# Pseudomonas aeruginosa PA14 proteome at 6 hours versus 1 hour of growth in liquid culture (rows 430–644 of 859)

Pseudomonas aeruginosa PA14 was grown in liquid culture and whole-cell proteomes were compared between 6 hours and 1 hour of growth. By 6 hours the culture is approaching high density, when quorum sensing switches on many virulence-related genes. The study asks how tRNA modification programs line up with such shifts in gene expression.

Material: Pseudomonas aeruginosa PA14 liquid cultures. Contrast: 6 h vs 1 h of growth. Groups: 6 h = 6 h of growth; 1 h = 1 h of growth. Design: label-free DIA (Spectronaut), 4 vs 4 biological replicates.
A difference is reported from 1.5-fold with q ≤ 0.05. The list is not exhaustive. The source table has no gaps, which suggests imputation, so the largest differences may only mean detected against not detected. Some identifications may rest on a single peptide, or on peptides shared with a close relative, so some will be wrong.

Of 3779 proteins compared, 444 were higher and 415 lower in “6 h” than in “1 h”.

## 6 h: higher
  PA14_47550 – Glutathione peroxidase — 2x, 4/4 agree, q=0.01
  PA14_33030 — 2x, 4/4 agree, q=0.0005
  PA14_56780 — 2x, 4/4 agree, q=0.0008
  PA14_22980 — 2x, 4/4 agree, q=0.0004
  PA14_05130 – Putative YGGT family protein — 2x, 4/4 agree, q=0.03
  PA14_03163 – Antitoxin SocA-like Panacea domain-containing protein — 2x, 4/4 agree, q=0.0007
  PA14_35790 – Putative homospermidine synthase — 2x, 4/4 agree, q=0.0004
  PA14_67450 — 2x, 4/4 agree, q=0.0001
  PA14_38470 — 2x, 4/4 agree, q=0.005
  PA14_13770 — 2x, 4/4 agree, q=0.02
  PA14_19430 – acetyl-CoA C-acyltransferase — 2x, 4/4 agree, q=0.001
  PA14_49510 — 2x, 4/4 agree, q=0.002
  PA14_11270 — 2x, 4/4 agree, q=0.001
  PA14_06770 — 2x, 4/4 agree, q=0.0002
  PA14_38490 — 2x, 4/4 agree, q=0.0003
  PA14_46950 — 2x, 4/4 agree, q=0.0002
  PA14_13610 – Putative permease component of an ABC-type transpo — 2x, 4/4 agree, q=0.04
  PA14_01020 – Type VI secretion system contractile sheath large subunit — 1.9x, 4/4 agree, q=0.0005
  PA14_24010 — 1.9x, 4/4 agree, q=0.0008
  PA14_71020 – Putative BC-type proline/glycine betaine transport system, permease component — 1.9x, 4/4 agree, q=0.05
  dppA1 – Di/tripeptide-binding protein 1 — 1.9x, 4/4 agree, q=0.002
  PA14_53120 – TenA family transcriptional regulator — 1.9x, 4/4 agree, q=0.02
  PA14_37610 — 1.9x, 4/4 agree, q=0.0005
  PA14_10530 – Putative transcriptional regulator, GntR family — 1.9x, 4/4 agree, q=0.004
  PA14_31470 – Putative acyl-CoA synthetases (AMP-forming) — 1.9x, 4/4 agree, q=0.0002
  PA14_53480 — 1.9x, 4/4 agree, q=2e-05
  PA14_07650 — 1.9x, 4/4 agree, q=0.0002
  PA14_53670 – HNH domain-containing protein — 1.9x, 4/4 agree, q=0.003
  PA14_40240 – Putative ATP-binding/permease fusion ABC transporter — 1.9x, 4/4 agree, q=0.002
  PA14_36570 — 1.9x, 4/4 agree, q=0.003
  ubiC – Probable chorismate pyruvate-lyase — 1.9x, 4/4 agree, q=8e-05
  PA14_38660 — 1.9x, 4/4 agree, q=0.003
  PA14_05770 — 1.9x, 4/4 agree, q=0.001
  PA14_01970 – Putative RND efflux transporter — 1.9x, 4/4 agree, q=0.001
  PA14_30770 – Putative transcriptional regulator, AsnC family — 1.9x, 4/4 agree, q=0.006
  PA14_11010 – DUF2218 domain-containing protein — 1.9x, 4/4 agree, q=0.02
  PA14_39350 — 1.9x, 4/4 agree, q=0.005
  dsdA – Probable D-serine dehydratase — 1.9x, 4/4 agree, q=0.001
  PA14_19410 – Polyphosphate kinase-2-related domain-containing protein — 1.9x, 4/4 agree, q=0.0001
  PA14_06980 – Putative dehydrogenase — 1.9x, 4/4 agree, q=0.0007
  PA14_05740 — 1.9x, 4/4 agree, q=0.01
  PA14_28830 – ATP-binding protein — 1.9x, 4/4 agree, q=0.0002
  PA14_30200 — 1.9x, 4/4 agree, q=0.007
  PA14_61290 – Putative lipoprotein — 1.9x, 4/4 agree, q=0.0001
  PA14_46920 — 1.9x, 4/4 agree, q=0.003
  PA14_39300 — 1.9x, 4/4 agree, q=0.0006
  PA14_31500 – Putative acyl-coenzyme A synthetases/AMP-(Fatty) acid ligases — 1.9x, 4/4 agree, q=0.0001
  PA14_50550 — 1.9x, 4/4 agree, q=0.0004
  PA14_06870 — 1.9x, 4/4 agree, q=0.004
  PA14_67840 – Putative ABC-type amino acid transporter — 1.9x, 4/4 agree, q=0.0007
  PA14_24300 – DUF1329 domain-containing protein — 1.9x, 4/4 agree, q=9e-05
  ackA – Acetate kinase — 1.9x, 4/4 agree, q=0.02
  PA14_31540 — 1.9x, 4/4 agree, q=0.003
  PA14_30570 — 1.9x, 4/4 agree, q=0.002
  PA14_67820 – Putative divergent polysaccharide deacetylas — 1.8x, 4/4 agree, q=0.005
  PA14_33010 — 1.8x, 4/4 agree, q=0.0009
  PA14_10820 – Putative HDIG domain protein — 1.8x, 4/4 agree, q=0.003
  PA14_55960 — 1.8x, 4/4 agree, q=0.0002
  PA14_30230 — 1.8x, 4/4 agree, q=0.0001
  PA14_22460 – Putative hydrolase, alpha/beta fold family — 1.8x, 4/4 agree, q=0.001
  PA14_20980 – Putative short chain dehydrogenas — 1.8x, 4/4 agree, q=0.0007
  PA14_51530 — 1.8x, 4/4 agree, q=0.0002
  PA14_39270 – Transporter — 1.8x, 4/4 agree, q=0.05
  PA14_41130 – Putative binding protein component of ABC transporter — 1.8x, 4/4 agree, q=0.002
  PA14_39320 — 1.8x, 4/4 agree, q=0.009
  PA14_46540 – phospholipase D — 1.8x, 4/4 agree, q=0.003
  PA14_56540 – Putative flavoprotein — 1.8x, 4/4 agree, q=0.02
  PA14_32410 — 1.8x, 4/4 agree, q=0.0006
  PA14_55500 — 1.8x, 4/4 agree, q=0.03
  PA14_62420 – Putative zinc metallopeptidase — 1.8x, 4/4 agree, q=0.002
  PA14_17690 – Putative glutamate synthase, large subunit — 1.8x, 4/4 agree, q=0.0003
  PA14_23990 — 1.8x, 4/4 agree, q=0.0009
  PA14_45960 — 1.8x, 4/4 agree, q=0.002
  PA14_57110 – Small-conductance mechanosensitive channel — 1.8x, 4/4 agree, q=0.02
  PA14_15470 — 1.8x, 4/4 agree, q=0.02
  PA14_68630 — 1.8x, 4/4 agree, q=0.01
  PA14_19360 – Putative acetyltransferase, GNAT family — 1.8x, 4/4 agree, q=0.0003
  PA14_04510 – G domain-containing protein — 1.8x, 4/4 agree, q=0.0002
  xseB – Exodeoxyribonuclease 7 small subunit — 1.8x, 4/4 agree, q=0.005
  PA14_42200 – Regulator of ribonuclease activity B domain-containing protein — 1.8x, 4/4 agree, q=0.01
  PA14_59130 – TIGR03761 family integrating conjugative element protein — 1.8x, 4/4 agree, q=0.004
  PA14_13350 – Immunity protein 52 domain-containing protein — 1.8x, 4/4 agree, q=0.001
  PA14_72250 – Putative metalloprotease — 1.8x, 4/4 agree, q=0.007
  PA14_14370 – Putative ABC-transporter ATP-binding component — 1.8x, 4/4 agree, q=0.0003
  PA14_11940 – Lon N-terminal domain-containing protein — 1.8x, 4/4 agree, q=0.006
  PA14_67520 – DUF3999 domain-containing protein — 1.8x, 4/4 agree, q=0.0001
  PA14_46770 – YCII-related domain-containing protein — 1.8x, 4/4 agree, q=0.01
  dppA5 – Probable di/tripeptide-binding protein 5 — 1.8x, 4/4 agree, q=0.001
  PA14_50310 – Possible sugar nucleotidyltransferase — 1.8x, 4/4 agree, q=0.03
  csy2 – CRISPR-associated protein Csy2 — 1.8x, 4/4 agree, q=0.0003
  PA14_67630 – Putative small-conductance mechanosensitive channel — 1.8x, 4/4 agree, q=0.0009
  csy3 – CRISPR-associated protein Csy3 — 1.8x, 4/4 agree, q=0.002
  PA14_62490 — 1.8x, 4/4 agree, q=0.007
  PA14_18630 — 1.7x, 4/4 agree, q=0.0009
  PA14_41970 – Macro domain-containing protein — 1.7x, 4/4 agree, q=0.007
  astE – Succinylglutamate desuccinylase — 1.7x, 4/4 agree, q=0.0007
  PA14_51340 — 1.7x, 4/4 agree, q=0.02
  hemF – Oxygen-dependent coproporphyrinogen-III oxidase — 1.7x, 4/4 agree, q=9e-05
  PA14_01030 – Type VI secretion system tube protein Hcp — 1.7x, 4/4 agree, q=0.01
  PA14_06260 – Putative transcriptional regulator, LysR family — 1.7x, 4/4 agree, q=0.0005
  PA14_50620 – DUF488 domain-containing protein — 1.7x, 4/4 agree, q=0.02
  PA14_02260 — 1.7x, 4/4 agree, q=0.006
  PA14_29060 – Putative transcriptional regulator — 1.7x, 4/4 agree, q=0.0004
  PA14_56160 — 1.7x, 4/4 agree, q=0.0001
  PA14_63170 — 1.7x, 4/4 agree, q=0.009
  PA14_58240 – DUF2300 domain-containing protein — 1.7x, 4/4 agree, q=0.005
  PA14_44290 — 1.7x, 4/4 agree, q=0.0006

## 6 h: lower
  PA14_38020 – Putative ntibiotic biosynthesis monooxygenase — 1.9x, 4/4 agree, q=0.01
  pnp – Polyribonucleotide nucleotidyltransferase — 1.9x, 4/4 agree, q=0.0003
  PA14_64450 — 1.9x, 4/4 agree, q=0.02
  rpmD – Large ribosomal subunit protein uL30 — 1.9x, 4/4 agree, q=0.002
  PA14_25650 — 1.9x, 4/4 agree, q=0.0004
  PA14_43620 — 1.9x, 4/4 agree, q=0.002
  PA14_19910 — 1.9x, 4/4 agree, q=0.0001
  PA14_25140 – Uncharacterized protein — 1.9x, 4/4 agree, q=0.03
  PA14_16510 — 1.9x, 4/4 agree, q=0.0001
  PA14_06530 — 1.9x, 4/4 agree, q=0.002
  PA14_20860 – Putative Tfp pilus assembly protein FimV — 1.9x, 4/4 agree, q=0.001
  PA14_31150 – Lipoprotein — 1.9x, 4/4 agree, q=0.02
  PA14_38220 – Putative siderophore-interacting protein — 1.9x, 4/4 agree, q=0.001
  PA14_61820 — 1.9x, 4/4 agree, q=0.0002
  PA14_64480 — 1.9x, 4/4 agree, q=4e-05
  PA14_63150 — 1.8x, 4/4 agree, q=0.009
  PA14_57900 – 3-deoxy-D-manno-octulosonate 8-phosphate phosphatase KdsC — 1.8x, 4/4 agree, q=0.01
  PA14_21510 – 3-isopropylmalate dehydratase — 1.8x, 4/4 agree, q=0.003
  PA14_27950 – Putative anti-anti-sigma factor — 1.8x, 4/4 agree, q=0.01
  PA14_50810 – Probable outer membrane protein — 1.8x, 4/4 agree, q=0.0009
  PA14_67560 — 1.8x, 4/4 agree, q=0.0006
  PA14_61640 — 1.8x, 4/4 agree, q=0.01
  PA14_14750 — 1.8x, 4/4 agree, q=0.006
  trmD – tRNA (guanine-N(1)-)-methyltransferase — 1.8x, 4/4 agree, q=0.0002
  PA14_02060 – Putative outer membrane protein — 1.8x, 4/4 agree, q=0.03
  PA14_72340 — 1.8x, 4/4 agree, q=0.002
  PA14_41570 — 1.8x, 4/4 agree, q=0.0004
  PA14_62910 — 1.8x, 4/4 agree, q=2e-05
  PA14_28400 — 1.8x, 4/4 agree, q=0.0004
  PA14_64610 – Putative fatty acid desaturase — 1.8x, 4/4 agree, q=0.002
  rpoB – DNA-directed RNA polymerase subunit beta — 1.8x, 4/4 agree, q=5e-05
  PA14_00560 — 1.8x, 4/4 agree, q=0.001
  PA14_46900 – Sn-glycerol-3-phosphate transporter — 1.8x, 4/4 agree, q=0.006
  PA14_56830 — 1.8x, 4/4 agree, q=0.0001
  PA14_32890 – Lipoprotein YgdI/YgdR-like SH3-like domain-containing protein — 1.8x, 4/4 agree, q=0.02
  PA14_38770 – Putative dipeptidyl aminopeptidase — 1.8x, 4/4 agree, q=8e-05
  fabA – 3-hydroxydecanoyl-[acyl-carrier-protein] dehydratase — 1.8x, 4/4 agree, q=0.02
  rplX – Large ribosomal subunit protein uL24 — 1.8x, 4/4 agree, q=0.001
  bioB – Biotin synthase — 1.8x, 4/4 agree, q=0.001
  PA14_25270 — 1.8x, 4/4 agree, q=0.03
  PA14_61430 – Aminopeptidase — 1.8x, 4/4 agree, q=0.007
  atpG – ATP synthase gamma chain — 1.8x, 4/4 agree, q=0.0005
  PA14_12680 – Possible short-chain dehydrogenase — 1.8x, 4/4 agree, q=0.02
  PA14_61170 – Putative transmembrane protein — 1.8x, 4/4 agree, q=0.01
  rpiA – Ribose-5-phosphate isomerase A — 1.8x, 4/4 agree, q=0.002
  lpxA – Acyl-[acyl-carrier-protein]--UDP-N-acetylglucosamine O-acyltransferase — 1.8x, 4/4 agree, q=0.0001
  PA14_18650 — 1.8x, 4/4 agree, q=0.001
  rbfA – Ribosome-binding factor A — 1.8x, 4/4 agree, q=0.0001
  PA14_69130 — 1.8x, 4/4 agree, q=0.0008
  PA14_51880 — 1.8x, 4/4 agree, q=0.004
  PA14_09050 — 1.8x, 4/4 agree, q=0.0001
  upp – Uracil phosphoribosyltransferase — 1.8x, 4/4 agree, q=0.0008
  PA14_04660 – Putative signal transduction histidine kinase — 1.8x, 4/4 agree, q=0.003
  PA14_51710 — 1.8x, 4/4 agree, q=0.0003
  PA14_27220 — 1.7x, 4/4 agree, q=0.003
  PA14_30110 — 1.7x, 4/4 agree, q=0.005
  PA14_28350 – AB hydrolase-1 domain-containing protein — 1.7x, 4/4 agree, q=0.0004
  PA14_29150 – CENP-V/GFA domain-containing protein — 1.7x, 4/4 agree, q=0.0007
  PA14_53020 — 1.7x, 4/4 agree, q=0.001
  PA14_15860 – Putative NUDIX hydrolase — 1.7x, 4/4 agree, q=0.008
  PA14_28710 — 1.7x, 4/4 agree, q=0.0009
  PA14_43290 – Putative lipoprotein — 1.7x, 4/4 agree, q=0.004
  PA14_09890 — 1.7x, 4/4 agree, q=0.002
  atpA – ATP synthase subunit alpha — 1.7x, 4/4 agree, q=0.0001
  PA14_25520 – UPF0434 protein PA14_25520 — 1.7x, 4/4 agree, q=0.01
  PA14_69190 — 1.7x, 4/4 agree, q=0.0002
  PA14_34640 — 1.7x, 4/4 agree, q=0.007
  rpsI – Small ribosomal subunit protein uS9 — 1.7x, 4/4 agree, q=0.003
  PA14_36450 – NAD-dependent epimerase — 1.7x, 4/4 agree, q=0.0006
  PA14_18610 — 1.7x, 4/4 agree, q=0.0001
  PA14_57650 — 1.7x, 4/4 agree, q=0.004
  rpoC – DNA-directed RNA polymerase subunit beta' — 1.7x, 4/4 agree, q=8e-05
  PA14_36190 – Lipoprotein — 1.7x, 4/4 agree, q=0.03
  hscA – Chaperone protein HscA homolog — 1.7x, 4/4 agree, q=0.0002
  PA14_61200 – Filamentous haemagglutinin FhaB/tRNA nuclease CdiA-like TPS domain-containing protein — 1.7x, 4/4 agree, q=0.02
  PA14_60210 — 1.7x, 4/4 agree, q=0.0001
  PA14_57440 — 1.7x, 4/4 agree, q=0.001
  PA14_02590 — 1.7x, 4/4 agree, q=0.001
  PA14_66880 — 1.7x, 4/4 agree, q=0.003
  fmt – Methionyl-tRNA formyltransferase — 1.7x, 4/4 agree, q=0.002
  PA14_19870 — 1.7x, 4/4 agree, q=0.003
  PA14_21540 — 1.7x, 4/4 agree, q=0.0001
  PA14_27675 – Uncharacterized protein — 1.7x, 4/4 agree, q=0.03
  obg – GTPase Obg — 1.7x, 4/4 agree, q=0.0001
  PA14_22620 — 1.7x, 4/4 agree, q=0.04
  thrS – Threonine--tRNA ligase — 1.7x, 4/4 agree, q=5e-05
  PA14_64220 — 1.7x, 4/4 agree, q=7e-05
  PA14_43940 — 1.7x, 4/4 agree, q=0.0005
  PA14_15710 – DUF2239 family protein — 1.7x, 4/4 agree, q=0.01
  PA14_00710 — 1.7x, 4/4 agree, q=0.009
  PA14_62810 — 1.7x, 4/4 agree, q=0.02
  PA14_50680 — 1.7x, 4/4 agree, q=0.03
  PA14_09380 – Putative transporter — 1.7x, 4/4 agree, q=0.0005
  pyrD – Dihydroorotate dehydrogenase (quinone) — 1.7x, 4/4 agree, q=0.0006
  PA14_52750 — 1.7x, 4/4 agree, q=0.0001
  PA14_23890 – Putative DedD protein — 1.7x, 4/4 agree, q=0.03
  hisG – ATP phosphoribosyltransferase — 1.7x, 4/4 agree, q=0.0002
  PA14_61190 – Putative hemolysin activation/secretion protein — 1.7x, 4/4 agree, q=0.0009
  PA14_55770 — 1.7x, 4/4 agree, q=0.001
  PA14_07730 — 1.7x, 4/4 agree, q=0.0004
  PA14_14975 – DUF937 domain-containing protein — 1.7x, 4/4 agree, q=0.03
  PA14_04610 — 1.7x, 4/4 agree, q=0.04
  rplY – Large ribosomal subunit protein bL25 — 1.7x, 4/4 agree, q=0.002
  PA14_62930 — 1.7x, 4/4 agree, q=0.0005
  lldD – L-lactate dehydrogenase — 1.7x, 4/4 agree, q=0.0004
  PA14_46890 – Putative short-chain dehydrogenase — 1.6x, 4/4 agree, q=0.008
  PA14_23330 — 1.6x, 4/4 agree, q=0.0003
  PA14_46490 — 1.6x, 4/4 agree, q=0.01